== Homo sapiens EMILIN1 – EMILIN-1 [Q9Y6C2] (entries 1 to 263 of 526) ==

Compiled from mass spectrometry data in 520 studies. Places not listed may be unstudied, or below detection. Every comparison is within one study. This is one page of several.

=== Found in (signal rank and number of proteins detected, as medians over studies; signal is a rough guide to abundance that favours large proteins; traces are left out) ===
• lentoid bodies	rank 56 of 8700 (1 study)
• iris	rank 38 of 2800 (1 study)
• gastric tumor stroma	rank 29 of 1500 (1 study)
• gastric tumor tissue immune cells	rank 45 of 1600 (1 study)
• testis	rank 51 of 2000 (1 study)
• pancreatic stroma	rank 57 of 2000 (1 study)
• pancreatic tumor stroma	rank 71 of 1900 (1 study)
• tubulointerstitium	rank 60 of 1300 (1 study)
• coronary artery	rank 56 of 880 (1 study)
• differentiated SH-SY5Y cells	rank 70 of 1300 (1 study)
• meninges	rank 110 of 3100 (1 study)
• breast lobules	rank 62 of 900 (1 study)
• valve interstitial cells	rank 180 of 7600 (1 study)
• thoracic aorta	rank 180 of 6800 (1 study)
• fibroblastic foci	rank 99 of 2000 (2 studies, 88 to 110)
• jejunal mucosa	rank 180 of 6400 (1 study)
• pancreatic neuroendocrine neoplasm	rank 210 of 7000 (1 study)
• urinary bladder	rank 180 of 4600 (1 study)
• midbrain organoids	rank 210 of 6300 (1 study)
• mature scar	rank 99 of 1400 (1 study)
• lens capsule	rank 74 of 680 (2 studies, 27 to 120)
• spleen	rank 160 of 3200 (1 study)
• decidua	rank 130 of 1900 (1 study)
• prostate	rank 150 of 2500 (5 studies, 130 to 780)
• ovarian tumor	rank 250 of 7300 (3 studies, 240 to 5400)
• pancreatic tumor	rank 220 of 5100 (4 studies, 76 to 570)
• iPSC-derived skeletal muscle cells	rank 100 of 1200 (1 study)
• colon	rank 210 of 4300 (8 studies, middle half 140 to 380)
• NP/inner annulus fibrosus	rank 100 of 990 (1 study)
• arterial media	rank 91 of 670 (1 study)
• ileum	rank 210 of 3500 (1 study)
• Tig120 fibroblasts	rank 210 of 3500 (1 study)
• kidney tubules	rank 250 of 5000 (1 study)
• ovarian carcinoma	rank 240 of 4400 (1 study)
• left atrial appendage	rank 170 of 2200 (1 study)
• outer annulus fibrosus	rank 140 of 1500 (1 study)
• HFFF2 cells	rank 300 of 6700 (1 study)
• inner annulus fibrosus	rank 120 of 970 (1 study)
• nucleus pulposus	rank 110 of 830 (1 study)
• lung fibroblasts on scaffold	rank 76 of 390 (1 study)
• dermis	rank 160 of 1800 (2 studies, 90 to 240)
• medulla-derived Silk-Ovarioids	rank 94 of 580 (1 study)
• HCA2 fibroblasts	rank 180 of 2000 (1 study)
• kidney tubulointerstitium	rank 330 of 6800 (1 study)
• palmar fascia	rank 51 of 160 (1 study)
• platelets	rank 230 of 3100 (7 studies, 120 to 400)
• exocrine pancreas parenchyma	rank 210 of 2500 (1 study)
• lung tumor	rank 300 of 4700 (5 studies, 170 to 1300)
• ovary	rank 200 of 2300 (1 study)
• glomerulus	rank 180 of 1600 (6 studies, 150 to 330)
• cortex-derived Silk-Ovarioids	rank 100 of 580 (1 study)
• Burkitt lymphoma tumor	rank 300 of 4900 (1 study)
• iPSC-derived cardioids	rank 300 of 4600 (1 study)
• glomeruli	rank 290 of 3800 (2 studies, 110 to 460)
• myospheres	rank 230 of 2500 (1 study)
• epiretinal membrane	rank 160 of 1200 (1 study)
• metastatic tumor	rank 220 of 2100 (1 study)
• mammary gland	rank 150 of 950 (1 study)
• cardiac fibroblasts	rank 240 of 2400 (1 study)
• dental pulp	rank 150 of 870 (1 study)
• craniopharyngioma	rank 310 of 3600 (1 study)
• olfactory mucosa	rank 300 of 3300 (1 study)
• intestine	rank 260 of 2400 (2 studies, 100 to 410)
• alveolar type 2 epithelial cells	rank 270 of 2600 (1 study)
• tumor	rank 430 of 6200 (1 study)
• tooth dentine	rank 60 of 120 (1 study)
• chorionic villi	rank 220 of 1500 (1 study)
• appendix	rank 260 of 2000 (1 study)
• placental villi (Homo sapiens with Zika virus)	rank 330 of 3200 (1 study)
• foreskin fibroblasts	rank 500 of 7200 (1 study)
• alveoli	rank 220 of 1400 (1 study)
• uterosacral ligament	rank 180 of 870 (1 study)
• placental villi	rank 340 of 3200 (1 study)
• brown adipocytes	rank 340 of 3100 (1 study)
• melanoma tumor	rank 320 of 2700 (1 study)
• liver metastasis	rank 530 of 7000 (1 study)
• skull bone marrow	rank 420 of 4300 (1 study)
• adrenal gland	rank 510 of 6300 (3 studies, 150 to 1100)
• colon submucosa/wall	rank 360 of 3000 (1 study)
• proximal colon	rank 260 of 1600 (1 study)
• heart	rank 430 of 4200 (3 studies, 350 to 970)
• jaw bone	rank 92 of 190 (1 study)
• left ventricle myocardium	rank 360 of 2800 (1 study)
• breast tumor	rank 380 of 3100 (8 studies, middle half 330 to 850)
• Ewing sarcoma xenograft tumors (Homo sapiens with Mus musculus)	rank 510 of 5600 (1 study)
• SK-N-SH cells (Homo sapiens with Severe acute respiratory syndrome coronavirus 2)	rank 470 of 4600 (1 study)
• synovial membrane	rank 580 of 7000 (1 study)
• BT40 cells	rank 470 of 4600 (1 study)
• distal colon	rank 280 of 1600 (1 study)
• dermal fibroblasts	rank 540 of 5700 (6 studies, 450 to 830)
• skull	rank 460 of 4200 (2 studies, 360 to 570)
• skin dermal-epidermal junction	rank 220 of 920 (1 study)
• blood platelets	rank 370 of 2600 (4 studies, 190 to 520)
• kidney	rank 380 of 2800 (8 studies, middle half 290 to 510)
• liver spheroids	rank 560 of 5900 (1 study)
• metastatic pancreatic ductal adenocarcinoma tumor	rank 600 of 7000 (1 study)
• kidney organoids	rank 450 of 3800 (2 studies, 300 to 600)
• colorectal tumor	rank 470 of 4000 (5 studies, 160 to 1300)
• intracranial artery	rank 150 of 420 (1 study)
• pancreatic tumor epithelium	rank 420 of 3200 (1 study)
• right atrial appendage	rank 480 of 3900 (1 study)
• lung	rank 410 of 2900 (12 studies, middle half 240 to 980)
• coronary artery smooth muscle cells	rank 470 of 3600 (2 studies, 270 to 660)
• tonsil	rank 560 of 5000 (1 study)
• nasal mucosa	rank 400 of 2400 (2 studies, 350 to 450)
• terminal ileum	rank 320 of 1500 (1 study)
• melanoma	rank 640 of 6100 (2 studies, 270 to 1000)
• TIG-3 cells	rank 680 of 6700 (1 study)
• lung alveoli	rank 350 of 1700 (1 study)
• esophagus	rank 650 of 5800 (3 studies, 260 to 1500)
• HFF-1 cells (Homo sapiens with Human betaherpesvirus 5)	rank 600 of 5100 (1 study)
• DKFZ-BT66 cells	rank 650 of 5700 (1 study)
• mitral valve	rank 370 of 1900 (2 studies, 110 to 640)
• inner limiting membrane	rank 220 of 670 (1 study)
• colon mucosa	rank 530 of 3700 (4 studies, 170 to 820)
• cultured adipocytes	rank 680 of 6000 (1 study)
• cerebral arteries	rank 180 of 430 (1 study)
• pelvis bone marrow	rank 650 of 5500 (1 study)
• MRC-5 cells	rank 530 of 3600 (2 studies, 32 to 1000)
• skin	rank 530 of 3600 (8 studies, middle half 440 to 950)
• pleura	rank 660 of 5500 (1 study)
• teratoma	rank 520 of 3400 (1 study)
• aortic valve	rank 560 of 3800 (1 study)
• umbilical artery	rank 200 of 500 (1 study)
• epithelium overlying fibroblastic foci	rank 470 of 2500 (1 study)
• peritoneum	rank 170 of 320 (1 study)
• vertebra bone marrow	rank 710 of 5400 (1 study)
• femoral artery	rank 600 of 3600 (1 study)
• visceral adipose tissue	rank 490 of 2400 (2 studies, 380 to 590)
• sural nerve	rank 310 of 920 (1 study)
• occipital artery	rank 650 of 4200 (1 study)
• breast	rank 480 of 2300 (6 studies, 100 to 840)
• transplanted colon organoids	rank 710 of 4700 (1 study)
• ascending colon	rank 500 of 2300 (1 study)
• choroid plexus organoids	rank 840 of 6300 (1 study)
• articular cartilage	rank 660 of 3800 (2 studies, 190 to 1100)
• HFFF2 cells (Homo sapiens with Human betaherpesvirus 5)	rank 880 of 6800 (1 study)
• colon goblet cells	rank 880 of 6800 (1 study)
• dental pulp stem cells	rank 720 of 4400 (1 study)
• thrombus	rank 460 of 1800 (2 studies, 360 to 560)
• carotid artery	rank 400 of 1300 (2 studies, 120 to 680)
• Hs68 cells	rank 390 of 1200 (1 study)
• subcutaneous adipose tissue	rank 720 of 3900 (3 studies, 400 to 1800)
• temporal artery	rank 750 of 4200 (1 study)
• cartilage	rank 290 of 620 (1 study)
• trigeminal ganglion	rank 550 of 2300 (1 study)
• medulloblastoma	rank 1000 of 7700 (2 studies, 1000 to 1100)
• paraganglioma	rank 690 of 3500 (1 study)
• duodenum	rank 430 of 1300 (2 studies, 300 to 560)
• peripheral blood mononuclear cells	rank 960 of 6300 (3 studies, 440 to 1300)
• medulloblastoma tumor	rank 1100 of 8300 (1 study)
• IMR-90 cells	rank 1000 of 7500 (1 study)
• HFFF-TERT fibroblasts (Homo sapiens with Human betaherpesvirus 5)	rank 1000 of 7000 (2 studies, 860 to 1200)
• oral squamous cell carcinoma	rank 850 of 4600 (1 study)
• fibroblasts	rank 1100 of 7000 (4 studies, 810 to 2000)
• KCNR cells	rank 1200 of 8700 (1 study)
• interventricular septum	rank 940 of 5400 (1 study)
• skin fibroblasts	rank 830 of 4300 (8 studies, middle half 630 to 1800)
• lung adenocarcinoma	rank 890 of 4800 (2 studies, 450 to 1300)
• gastric tumor tissue	rank 500 of 1500 (1 study)
• infrarenal aorta	rank 630 of 2300 (1 study)
• pancreas	rank 780 of 3600 (6 studies, 640 to 1000)
• SGBS preadipocytes	rank 680 of 2600 (1 study)
• kidney stone	rank 280 of 400 (1 study)
• exocrine pancreas	rank 1100 of 6700 (1 study)
• cardiac organoids	rank 1000 of 5200 (2 studies, 740 to 1300)
• menstrual blood-derived mesenchymal stem cells	rank 500 of 1300 (1 study)
• right atrium	rank 1000 of 5200 (2 studies, 970 to 1100)
• kidney cortex	rank 780 of 3100 (3 studies, 570 to 1000)
• myocardium	rank 750 of 2800 (1 study)
• osteoblasts	rank 1200 of 7100 (1 study)
• aqueous humor	rank 570 of 1500 (2 studies, 540 to 590)
• sonicate fluid	rank 760 of 2700 (1 study)
• pancreatic islets	rank 1200 of 6900 (1 study)
• Mast97 cells	rank 1400 of 8700 (1 study)
• fibroblasts (Homo sapiens with Human betaherpesvirus 5)	rank 1200 of 6900 (1 study)
• vertebra	rank 1100 of 5700 (1 study)
• MRC-5 cells (Homo sapiens with Simian adenovirus Y25 with Severe acute respiratory syndrome coronavirus 2)	rank 1200 of 5900 (1 study)
• adrenal medulla	rank 750 of 2400 (1 study)
• thyroid gland	rank 1000 of 4100 (2 studies, 490 to 1500)
• iPSC-derived cardiac cells	rank 1300 of 6800 (1 study)
• blood	rank 730 of 2200 (2 studies, 650 to 820)
• cerebral thrombus	rank 360 of 530 (1 study)
• carotid atherosclerotic plaque	rank 870 of 3000 (2 studies, 830 to 900)
• KBM-7 cells	rank 1400 of 7500 (1 study)
• heart left ventricle	rank 1300 of 6800 (2 studies, 1300 to 1400)
• colorectal adenoma	rank 1200 of 5200 (2 studies, 810 to 1600)
• brainstem organoids	rank 910 of 3000 (1 study)
• seminal vesicle	rank 710 of 1800 (1 study)
• pelvis	rank 1200 of 5400 (1 study)
• mesenchymal stem cells	rank 1400 of 6900 (2 studies, 280 to 2500)
• HFFF-TERT fibroblasts	rank 1400 of 6900 (2 studies, 800 to 2100)
• urine	rank 670 of 1500 (3 studies, 530 to 770)
• gingival fibroblasts (Homo sapiens with Human alphaherpesvirus 1)	rank 1200 of 5200 (1 study)
• left ventricle	rank 1200 of 5000 (5 studies, 920 to 3000)
• HUVEC	rank 1400 of 6400 (2 studies, 1100 to 1700)
• MAST109 cells	rank 1700 of 8700 (1 study)
• anterior lens capsule	rank 1300 of 5500 (1 study)
• meningioma	rank 730 of 1600 (2 studies, 290 to 1200)
• amnion	rank 840 of 2100 (1 study)
• SK-N-SH cells	rank 1100 of 3300 (1 study)
• liver	rank 1300 of 4800 (18 studies, middle half 740 to 1800)
• glioblastoma	rank 1200 of 4100 (2 studies, 1100 to 1300)
• amniotic fluid	rank 770 of 1700 (2 studies, 600 to 940)
• MD55A3 cells	rank 1600 of 7700 (1 study)
• left atrium	rank 1400 of 5300 (1 study)
• SCC13 cells	rank 1200 of 4400 (1 study)
• lung airway cells	rank 730 of 1500 (1 study)
• HFFF-TERT fibroblasts (Homo sapiens with Vaccinia virus)	rank 1600 of 6900 (2 studies, 1100 to 2100)
• stem cell-derived cardiomyocyte aggregates	rank 1200 of 4000 (1 study)
• cerebral organoids	rank 1600 of 6800 (4 studies, 740 to 2600)
• MelJuSo cells	rank 1600 of 6700 (1 study)
• TEX cells	rank 1600 of 6800 (1 study)
• DKFZ-BT40 cells	rank 1500 of 5600 (1 study)
• iPSC-derived cardiomyocytes	rank 1600 of 6500 (3 studies, 770 to 5400)
• leukocytes	rank 600 of 880 (1 study)
• pheochromocytoma cells	rank 1200 of 3600 (1 study)
• Hs 578T cells	rank 1500 of 5800 (1 study)
• anus	rank 1000 of 2600 (1 study)
• SK-N-SH cells (Homo sapiens with Japanese encephalitis virus)	rank 1200 of 3200 (1 study)
• skeletal muscle	rank 1200 of 3200 (5 studies, 750 to 2900)
• HFF-1 cells	rank 1400 of 4700 (4 studies, 400 to 2200)
• articular chondrocytes	rank 1300 of 4000 (2 studies, 130 to 2500)
• fibroblasts (Homo sapiens with human cytomegalovirus)	rank 1700 of 6600 (1 study)
• adipocytes	rank 1200 of 3000 (1 study)
• thyroid	rank 920 of 1900 (1 study)
• liver endothelial cells	rank 2000 of 8400 (1 study)
• hepatic stellate cells	rank 1700 of 6400 (1 study)
• olfactory neuroepithelial cells	rank 1200 of 2900 (1 study)
• fibroblasts (Homo sapiens with Murine respirovirus)	rank 1900 of 7300 (1 study)
• bile duct	rank 1100 of 2800 (2 studies, 140 to 2100)
• endometrial stromal cells	rank 800 of 1300 (1 study)
• SK-N-SH cells (Homo sapiens with West Nile virus)	rank 1300 of 3200 (1 study)
• lymph node perfusate	rank 880 of 1500 (1 study)
• H4 neuroglioma cells	rank 1400 of 3500 (1 study)
• rectal cancer	rank 1500 of 4000 (1 study)
• aortic endothelial cells	rank 2200 of 8600 (1 study)
• BE(2)-C cells	rank 2000 of 7400 (1 study)
• mesangial cells	rank 2000 of 6800 (1 study)
• SK-N-BE(2) cells	rank 2000 of 6600 (2 studies, 1700 to 2300)
• head and neck squamous cell carcinoma tumor	rank 2300 of 9200 (1 study)
• H4 cells	rank 1800 of 5100 (1 study)
• iPSC-derived myoblasts	rank 1900 of 5700 (1 study)
• HFFF-TERT fibroblasts (Homo sapiens with human cytomegalovirus)	rank 1900 of 5800 (1 study)
• 1BR3-hTERT cells	rank 2200 of 7400 (1 study)
• 3D bone model	rank 1500 of 3300 (1 study)
• skeletal muscle fibers	rank 1200 of 2300 (2 studies, 860 to 1600)
• cytotrophoblast progenitor cells	rank 1400 of 2900 (1 study)
• A375 cells	rank 2100 of 5600 (4 studies, 740 to 3800)
• cartilage chondrocytes	rank 1500 of 3100 (1 study)
• colon organoids	rank 2400 of 7500 (1 study)
• BJ-5ta cells	rank 2300 of 6400 (1 study)
• honeycomb cyst airway	rank 1700 of 3500 (1 study)
• bone marrow mesenchymal stem cells	rank 2200 of 5500 (2 studies, 1600 to 2700)
• astrocytes (Homo sapiens with Human immunodeficiency virus 1 with Severe acute respiratory syndrome coronavirus 2)	rank 2200 of 5600 (1 study)
• kidney tubular epithelial cells	rank 2900 of 9200 (1 study)
• dermal lymphatic endothelial cells	rank 2100 of 4600 (1 study)
• SH-SY5Y cells	rank 2700 of 7500 (10 studies, middle half 1700 to 3000)
• muscle-tendon tissue	rank 1700 of 3000 (1 study)
• astrocytes (Homo sapiens with Severe acute respiratory syndrome coronavirus 2)	rank 2300 of 5600 (1 study)
• liver sinusoidal endothelial cells	rank 2600 of 6800 (1 study)
• cardiac microtissue	rank 1800 of 3300 (1 study)
• WM-266-4 cells	rank 1600 of 2500 (1 study)